**Sus scrofa METTL7A (Methyltransferase like 7A)**

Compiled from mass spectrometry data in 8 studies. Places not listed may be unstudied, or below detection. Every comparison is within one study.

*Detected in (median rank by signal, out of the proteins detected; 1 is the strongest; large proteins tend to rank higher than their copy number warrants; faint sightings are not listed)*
lung | no. 260 of 4600 (1 study)
lung | no. 610 of 4200 (2 studies, 200 to 1000)
lung lower lobe | no. 590 of 3200 (1 study)
lung upper lobe | no. 570 of 2900 (1 study)
artery | no. 740 of 2100 (1 study)
liver | no. 1000 of 3700 (2 studies, 840 to 1200)
pituitary gland | no. 2000 of 6400 (1 study)

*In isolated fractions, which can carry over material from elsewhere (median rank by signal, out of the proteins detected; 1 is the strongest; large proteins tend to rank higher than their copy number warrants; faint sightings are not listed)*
artery, decellularized extracellular matrix | no. 570 of 2400 (1 study)